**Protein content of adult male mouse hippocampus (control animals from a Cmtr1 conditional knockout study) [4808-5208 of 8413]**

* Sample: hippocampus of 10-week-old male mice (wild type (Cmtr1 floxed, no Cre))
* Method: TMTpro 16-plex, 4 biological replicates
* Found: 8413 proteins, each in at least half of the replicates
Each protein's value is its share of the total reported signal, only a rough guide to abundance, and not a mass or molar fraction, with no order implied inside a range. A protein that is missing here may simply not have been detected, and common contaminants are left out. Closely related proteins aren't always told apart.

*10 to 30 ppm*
gene,protein name
2410002F23Rik,RIKEN cDNA 2410002F23 gene
Aamp,Angio-associated migratory protein
Abcc5,ATP-binding cassette sub-family C member 5
Abhd4,(Lyso)-N-acylphosphatidylethanolamine lipase
Abi3,ABI gene family member 3
Acad12,"Acyl-Coenzyme A dehydrogenase family, member 12"
Ache,Acetylcholinesterase
Acyp2,Acylphosphatase-2
Adpgk,ADP-dependent glucokinase
Afg3l1,Mitochondrial inner membrane m-AAA protease component AFG3L1
Ahdc1,Transcription factor Gibbin
Ahsg,Alpha-2-HS-glycoprotein
Akap11,A kinase (PRKA) anchor protein 11
Akap8l,A-kinase anchor protein 8-like
Ankrd46,Ankyrin repeat domain-containing protein 46
Anxa1,Annexin A1
Ap4e1,AP-4 complex subunit epsilon-1
Apbb1ip,Amyloid beta A4 precursor protein-binding family B member 1-interacting protein
Arhgef18,Rho guanine nucleotide exchange factor 18
Arhgef25,Rho guanine nucleotide exchange factor 25
Arl6ip1,ADP-ribosylation factor-like protein 6-interacting protein 1
Arpp21,cAMP-regulated phosphoprotein 21
Arrb2,Beta-arrestin-2
Ascc2,Activating signal cointegrator 1 complex subunit 2
Atp11a,Phospholipid-transporting ATPase IH
Atp13a3,Polyamine-transporting ATPase 13A3
B3galt6,"Beta-1,3-galactosyltransferase 6"
B3glct,"Beta-1,3-glucosyltransferase"
Baalc,Brain and acute leukemia cytoplasmic protein
Banf1,Barrier-to-autointegration factor
Bax,Apoptosis regulator BAX
Bcl11a,BCL11 transcription factor A
Bloc1s2,Biogenesis of lysosome-related organelles complex 1 subunit 2
Bop1,Ribosome biogenesis protein BOP1
Borcs6,BLOC-1-related complex subunit 6
Brd2,Bromodomain-containing protein 2
Bri3bp,BRI3-binding protein
Bscl2,Seipin
Btaf1,B-TFIID TATA-box-binding protein-associated factor 1
Bzw2,eIF5-mimic protein 1
C2cd2,C2 domain-containing protein 2
Ca7,Carbonic anhydrase 7
Cachd1,VWFA and cache domain-containing protein 1
Cacng2,Voltage-dependent calcium channel gamma-2 subunit
Carmil3,"Capping protein, Arp2/3 and myosin-I linker protein 3"
Cbx1,Chromobox protein homolog 1
Cbx4,E3 SUMO-protein ligase CBX4
Ccdc149,Coiled-coil domain-containing 149
Ccdc85c,Coiled-coil domain-containing protein 85C
Cd34,Hematopoietic progenitor cell antigen CD34
Cd44,CD44 antigen
Cdc37l1,Hsp90 co-chaperone Cdc37-like 1
Cdc40,Pre-mRNA-processing factor 17
Cdh18,Cadherin 18
Cdh5,Cadherin-5
Cdh7,Cadherin-7
Cdv3,Protein CDV3
Cemip2,Cell surface hyaluronidase
Cep76,Centrosomal protein of 76 kDa
Cfap418,Cilia- and flagella-associated protein 418
Chga,Chromogranin-A
Chka,Choline kinase alpha
Chmp6,Charged multivesicular body protein 6
Ciao2a,Cytosolic iron-sulfur assembly component 2A
Ciao2b,Cytosolic iron-sulfur assembly component 2B
Clk3,Dual specificity protein kinase CLK3
Cnot11,CCR4-NOT transcription complex subunit 11
Cntn4,Contactin-4
Cog2,Conserved oligomeric Golgi complex subunit 2
Cog3,Conserved oligomeric Golgi complex subunit 3
Commd10,COMM domain-containing protein 10
Commd7,COMM domain-containing protein 7
Coq10a,Coenzyme Q10A
Cpeb4,Cytoplasmic polyadenylation element-binding protein 4
Creb1,Cyclic AMP-responsive element-binding protein 1
Crebbp,Histone lysine acetyltransferase CREBBP
Crkl,Crk-like protein
Csf1r,Macrophage colony-stimulating factor 1 receptor
Ctc1,CST complex subunit CTC1
Ctcf,Transcriptional repressor CTCF
Cth,Cystathionine gamma-lyase
Ctu2,Cytoplasmic tRNA 2-thiolation protein 2
Cuedc2,CUE domain-containing protein 2
Custos,Protein CUSTOS
Cwc15,Spliceosome-associated protein CWC15 homolog
Cyb5r4,Cytochrome b5 reductase 4
Cybc1,Cytochrome b-245 chaperone 1
Cyp2j9,Cytochrome P450 CYP2J9
Dcaf11,DDB1- and CUL4-associated factor 11
Dcun1d3,DCN1-like protein 3
Dda1,DET1- and DDB1-associated protein 1
Ddx41,Probable ATP-dependent RNA helicase DDX41
Ddx47,RNA helicase
Dffa,DNA fragmentation factor subunit alpha
Dido1,Death-inducer obliterator 1
Dipk1b,Divergent protein kinase domain 1B
Disp2,Protein dispatched homolog 2
Dnajc30,"DnaJ homolog subfamily C member 30, mitochondrial"
Dnmt1,DNA (cytosine-5)-methyltransferase 1
Dock5,Dedicator of cytokinesis protein 5
Dph2,2-(3-amino-3-carboxypropyl)histidine synthase subunit 2
Dpm1,Dolichol-phosphate mannosyltransferase subunit 1
Drp2,Dystrophin-related protein 2
Dtx3,Probable E3 ubiquitin-protein ligase DTX3
Ears2,"Nondiscriminating glutamyl-tRNA synthetase EARS2, mitochondrial"
Ebna1bp2,Probable rRNA-processing protein EBP2
Edc3,Enhancer of mRNA-decapping protein 3
Edil3,EGF-like repeat and discoidin I-like domain-containing protein 3
Efnb1,Ephrin-B1
Eif2b2,Translation initiation factor eIF2B subunit beta
Elac2,Zinc phosphodiesterase ELAC protein 2
Elfn1,Protein ELFN1
Eloa,Elongin-A
Emc10,ER membrane protein complex subunit 10
Emc2,ER membrane protein complex subunit 2
Emc4,ER membrane protein complex subunit 4
Eml5,Echinoderm microtubule-associated protein-like 5
Engase,Cytosolic endo-beta-N-acetylglucosaminidase
Eogt,EGF domain-specific O-linked N-acetylglucosamine transferase
Ep400,E1A-binding protein p400
Erap1,Endoplasmic reticulum aminopeptidase 1
Ercc1,DNA excision repair protein ERCC-1
Faap100,Fanconi anemia core complex-associated protein 100
Fads1,Acyl-CoA (8-3)-desaturase
Fam171a1,"Family with sequence similarity 171, member A1"
Far1,Fatty acyl-CoA reductase 1
Fbxl20,F-box/LRR-repeat protein 20
Fbxo10,F-box only protein 10
Fbxo4,F-box only protein 4
Fbxo7,F-box only protein 7
Fbxw11,F-box/WD repeat-containing protein 11
Fdft1,Squalene synthase
Fem1aa,Protein fem-1 homolog A-A
Fermt3,Fermitin family homolog 3
Fhit,Bis(5'-adenosyl)-triphosphatase
Fmr1,Synaptic functional regulator FMR1
Frmd8,FERM domain-containing protein 8
Frs2,Fibroblast growth factor receptor substrate 2
Fuca1,Tissue alpha-L-fucosidase
Gadd45gip1,Large ribosomal subunit protein mL64
Galk2,N-acetylgalactosamine kinase
Garnl3,GTPase-activating Rap/Ran-GAP domain-like protein 3
Gba1,Lysosomal acid glucosylceramidase
Gbp2,Guanylate-binding protein 2
Gdap2,Ganglioside-induced differentiation-associated protein 2
Get1,Guided entry of tail-anchored proteins factor 1
Gga2,ADP-ribosylation factor-binding protein GGA2
Ghdc,GH3 domain-containing protein
Gm10320,Predicted pseudogene 10320
Gm12117,Predicted gene 12117
Gm49368,"Predicted gene, 49368"
Gmeb2,Glucocorticoid modulatory element-binding protein 2
Gnpda2,Glucosamine-6-phosphate deaminase 2
Gosr1,Golgi SNAP receptor complex member 1
Gpc6,Glypican-6
Gramd4,GRAM domain-containing protein 4
Grip2,Glutamate receptor-interacting protein 2
Grsf1,G-rich sequence factor 1
Gtf2f1,General transcription factor IIF subunit 1
Gtpbp4,GTP-binding protein 4
Hax1,HCLS1-associated protein X-1
Hcfc2,Host cell factor 2
Hddc2,5'-deoxynucleotidase HDDC2
Heatr1,HEAT repeat-containing protein 1
Hexim1,Protein HEXIM1
Hhatl,Protein-cysteine N-palmitoyltransferase HHAT-like protein
Hm13,Signal peptide peptidase
Hp,Haptoglobin
Hsbp1,Heat shock factor-binding protein 1
Hsd17b7,3-keto-steroid reductase/17-beta-hydroxysteroid dehydrogenase 7
Hycc1,Hyccin
Ifit3b,Interferon-induced protein with tetratricopeptide repeats 3B
Ift140,Intraflagellar transport protein 140 homolog
Ift22,Intraflagellar transport protein 22 homolog
Igha,Immunoglobulin heavy constant alpha
Ikzf5,Zinc finger protein Pegasus
Ints1,Integrator complex subunit 1
Ints2,Integrator complex subunit 2
Itgb2,Integrin beta
Jph4,Junctophilin-4
Kank3,KN motif and ankyrin repeat domain-containing protein 3
Kat7,Histone acetyltransferase KAT7
Kazn,Kazrin
Kcna6,Potassium voltage-gated channel subfamily A member 6
Kcnj16,Inward rectifier potassium channel 16
Kcnj4,Inward rectifier potassium channel 4
Kctd13,BTB/POZ domain-containing adapter for CUL3-mediated RhoA degradation protein 1
Kdm2a,Lysine-specific demethylase 2A
Kifc2,Kinesin-like protein
Klhl9,Kelch-like protein 9
Kras,GTPase KRas
Lactb2,Endoribonuclease LACTB2
Lama4,Laminin subunit alpha-4
Leo1,RNA polymerase-associated protein LEO1
Lhpp,Phospholysine phosphohistidine inorganic pyrophosphate phosphatase
Lima1,LIM domain and actin-binding protein 1
Lin7b,Protein lin-7 homolog B
Lingo3,Leucine-rich repeat and immunoglobulin-like domain-containing nogo receptor-interacting protein 3
Lipe,Hormone-sensitive lipase
Lman2l,VIP36-like protein
Lonp2,"Lon protease homolog 2, peroxisomal"
Lpar1,Lysophosphatidic acid receptor 1
Lpcat2,Lysophosphatidylcholine acyltransferase 2
Lrfn2,Leucine-rich repeat and fibronectin type-III domain-containing protein 2
Lrrtm4,Leucine-rich repeat transmembrane neuronal protein 4
Lztr1,Leucine-zipper-like transcriptional regulator 1
Maea,E3 ubiquitin-protein transferase MAEA
Magee2,MAGE family member E2
Magt1,Dolichyl-diphosphooligosaccharide--protein glycosyltransferase subunit MAGT1
Man2a2,Alpha-mannosidase 2x
Mapk8ip1,C-Jun-amino-terminal kinase-interacting protein 1
Mars2,"Methionine--tRNA ligase, mitochondrial"
Mbd2,Methyl-CpG-binding domain protein 2
Mbnl2,Muscleblind-like protein 2
Mcmbp,Mini-chromosome maintenance complex-binding protein
Mcub,"Calcium uniporter regulatory subunit MCUb, mitochondrial"
Megf9,Multiple epidermal growth factor-like domains protein 9
Micos10,MICOS complex subunit Mic10
Mindy1,Ubiquitin carboxyl-terminal hydrolase MINDY-1
Mmtag2,Multiple myeloma tumor-associated protein 2 homolog
Mon1a,Vacuolar fusion protein MON1 homolog
Morc2a,ATPase MORC2A
Mrpl17,Large ribosomal subunit protein bL17m
Mrpl30,Large ribosomal subunit protein uL30m
Mrpl4,Large ribosomal subunit protein uL4m
Mrpl44,Large ribosomal subunit protein mL44
Mrps10,"28S ribosomal protein S10, mitochondrial"
Msto1,Protein misato homolog 1
Mthfsd,Methenyltetrahydrofolate synthase domain-containing protein
Mttp,Microsomal triglyceride transfer protein large subunit
Mvd,Diphosphomevalonate decarboxylase
Myorg,Myogenesis-regulating glycosidase
Nabp2,SOSS complex subunit B1
Nalcn,Sodium leak channel non-selective protein
Nap1l5,Nucleosome assembly protein 1-like 5
Nectin3,Nectin-3
Nes,Nestin
Nfyc,Nuclear transcription factor Y subunit gamma
Nkrf,NF-kappa-B-repressing factor
Nprl3,GATOR complex protein NPRL3
Nras,GTPase NRas
Nt5m,"5'(3')-deoxyribonucleotidase, mitochondrial"
Ntng1,Netrin-G1
Nucb2,Nucleobindin-2
Nudt19,Acyl-coenzyme A diphosphatase NUDT19
Nudt8,Mitochondrial coenzyme A diphosphatase NUDT8
Nup188,Nucleoporin NUP188
Ocln,Occludin
Opalin,Opalin
Ostf1,Osteoclast-stimulating factor 1
P4htm,Transmembrane prolyl 4-hydroxylase
Palmd,Palmdelphin
Pan2,PAN2-PAN3 deadenylation complex catalytic subunit Pan2
Pan3,PAN2-PAN3 deadenylation complex subunit Pan3
Paox,Peroxisomal N(1)-acetyl-spermine/spermidine oxidase
Pbx1,Pre-B-cell leukemia transcription factor 1
Pcbd2,4a-hydroxytetrahydrobiopterin dehydratase
Pcna,Proliferating cell nuclear antigen
Pde12,"2',5'-phosphodiesterase 12"
Pde1c,"Dual specificity calcium/calmodulin-dependent 3',5'-cyclic nucleotide phosphodiesterase 1C"
Pde5a,"cGMP-specific 3',5'-cyclic phosphodiesterase"
Pex3,Peroxisomal biogenesis factor 3
Pfdn2,Prefoldin subunit 2
Phactr2,Phosphatase and actin regulator
Phf20l1,PHD finger protein 20-like protein 1
Phlpp2,PH domain leucine-rich repeat-containing protein phosphatase 2
Phyh,"Phytanoyl-CoA dioxygenase, peroxisomal"
Pigu,Phosphatidylinositol glycan anchor biosynthesis class U protein
Plcd3,"1-phosphatidylinositol 4,5-bisphosphate phosphodiesterase delta-3"
Plekho2,Pleckstrin homology domain-containing family O member 2
Plgrkt,Plasminogen receptor (KT)
Pnisr,Arginine/serine-rich protein PNISR
Polb,DNA polymerase beta
Polr3a,DNA-directed RNA polymerase subunit
Porcn,Protein-serine O-palmitoleoyltransferase porcupine
Ppox,Protoporphyrinogen oxidase
Ppp1r2,Protein phosphatase inhibitor 2
Prcp,Lysosomal Pro-X carboxypeptidase
Prdm8,PR domain zinc finger protein 8
Psmb10,Proteasome subunit beta type-10
Psme3ip1,PSME3-interacting protein
Pter,N-acetyltaurine hydrolase
Ptrhd1,Putative peptidyl-tRNA hydrolase PTRHD1
Pxn,Paxillin
Pym1,Partner of Y14 and mago
Rabl2,Rab-like protein 2A
Rai1,Retinoic acid-induced protein 1
Ralgps1,Ras-specific guanine nucleotide-releasing factor RalGPS1
Ranbp17,Ran-binding protein 17
Rasgef1a,"RasGEF domain family, member 1A"
Rbm12b2,RNA-binding protein 12B-B
Rbm5,RNA-binding protein 5
Rbx1,E3 ubiquitin-protein ligase RBX1
Rcor3,REST corepressor 3
Rfk,Riboflavin kinase
Rgs3,Regulator of G-protein signaling 3
Rgs8,Regulator of G-protein signaling 8
Rhot2,Mitochondrial Rho GTPase 2
Rims3,Regulating synaptic membrane exocytosis protein 3
Rlig1,RNA ligase 1
Rnf2,E3 ubiquitin-protein ligase RING2
Rngtt,mRNA-capping enzyme
Rnps1,RNA-binding protein with serine-rich domain 1
Rpf2,Ribosome production factor 2 homolog
Rps6kb1,Ribosomal protein S6 kinase beta-1
Rpusd3,Mitochondrial mRNA pseudouridine synthase Rpusd3
Rtn4rl1,Reticulon-4 receptor-like 1
Rwdd4,RWD domain-containing protein 4
Samd14,Sterile alpha motif domain-containing protein 14
Scly,Selenocysteine lyase
Scn3a,Sodium channel protein type 3 subunit alpha
Sco2,"Protein SCO2 homolog, mitochondrial"
Sdhaf2,"Succinate dehydrogenase assembly factor 2, mitochondrial"
Serpina1b,Alpha-1-antitrypsin 1-2
Serpinf1,Pigment epithelium-derived factor
Serpini1,Neuroserpin
Setdb1,Histone-lysine N-methyltransferase SETDB1
Sgsm3,Small G protein signaling modulator 3
Sh2d5,SH2 domain-containing protein 5
Sh3bgrl,Adapter Sh3bgrl
Sh3bp5,SH3 domain-binding protein 5
Sh3rf1,E3 ubiquitin-protein ligase SH3RF1
Shisa9,Protein shisa-9
Shmt1,Serine hydroxymethyltransferase
Slc13a3,Na(+)/dicarboxylate cotransporter 3
Slc14a1,Urea transporter 1
Slc25a14,Brain mitochondrial carrier protein 1
Slc25a16,Graves disease carrier protein homolog
Slc25a40,Mitochondrial glutathione transporter SLC25A40
Slc39a6,Zinc transporter ZIP6
Slc7a4,Cationic amino acid transporter 4
Slc8a3,Sodium/calcium exchanger 3
Slco1c1,Solute carrier organic anion transporter family member
Slitrk2,SLIT and NTRK-like protein 2
Smim20,Small integral membrane protein 20
Smpd1,Sphingomyelin phosphodiesterase
Smug1,Single-strand selective monofunctional uracil DNA glycosylase
Snupn,Snurportin-1
Snx17,Sorting nexin-17
Snx25,Sorting nexin-25
Srcap,Snf2-related CREBBP activator protein
Srek1,Splicing regulatory glutamine/lysine-rich protein 1
Srp9,Signal recognition particle 9 kDa protein
Stard7,"StAR-related lipid transfer protein 7, mitochondrial"
Stom,Stomatin
Stx17,Syntaxin-17
Stx2,Syntaxin-2
Sugp1,SURP and G-patch domain-containing protein 1
Sumo2,Small ubiquitin-related modifier 2
Sun2,SUN domain-containing protein 2
Supt7l,STAGA complex 65 subunit gamma
Sv2c,Synaptic vesicle glycoprotein 2C
Syvn1,RING-type E3 ubiquitin transferase
Taf9,Transcription initiation factor TFIID subunit 9
Tamalin,General receptor for phosphoinositides 1-associated scaffold protein
Tamm41,"Phosphatidate cytidylyltransferase, mitochondrial"
Tbc1d22b,"TBC1 domain family, member 22B"
Tex10,Testis-expressed protein 10
Tha1,L-threonine aldolase
Timm10,Mitochondrial import inner membrane translocase subunit Tim10
Timm8a1,Mitochondrial import inner membrane translocase subunit Tim8 A
Tmco1,Calcium load-activated calcium channel
Tmem163,Transmembrane protein 163
Tmem222,Transmembrane protein 222
Tmem229a,Transmembrane protein 229A
Tor1a,Torsin-1A
Traf7,E3 ubiquitin-protein ligase TRAF7
Trak1,Trafficking kinesin-binding protein 1
Trappc2l,Trafficking protein particle complex subunit 2-like protein
Trim23,E3 ubiquitin-protein ligase TRIM23
Trip10,Cdc42-interacting protein 4
Trip4,Activating signal cointegrator 1
Trmu,Mitochondrial tRNA-specific 2-thiouridylase 1
Tro,Tro protein
Trpc4,Short transient receptor potential channel 4
Tsen34,tRNA-splicing endonuclease subunit Sen34
Tspan9,Tetraspanin-9
Ttn,Titin
Ttyh2,Protein tweety homolog 2
Tulp3,Tubby-related protein 3
Twnk,Twinkle mtDNA helicase
Txnrd3,Thioredoxin reductase 3
Uevld,Ubiquitin-conjugating enzyme E2 variant 3
Ulk3,Serine/threonine-protein kinase ULK3
Unc13b,Protein unc-13 homolog B
Uprt,Uracil phosphoribosyltransferase homolog
Usp13,Ubiquitin carboxyl-terminal hydrolase 13
Usp30,Ubiquitin carboxyl-terminal hydrolase 30
Usp33,Ubiquitin carboxyl-terminal hydrolase
Vash1,Tubulinyl-Tyr carboxypeptidase 1
Virma,Protein virilizer homolog
Wdr18,WD repeat-containing protein 18
Wdr73,Integrator complex assembly factor WDR73
Wwc2,Protein WWC2
Xylb,Xylulose kinase
Ythdf1,YTH domain-containing family protein 1
Ythdf2,YTH domain-containing family protein 2
Zbtb18,Zinc finger and BTB domain-containing protein 18
Zcchc8,Zinc finger CCHC domain-containing protein 8
Zmym3,Zinc finger MYM-type protein 3
Znf706,Zinc finger protein 706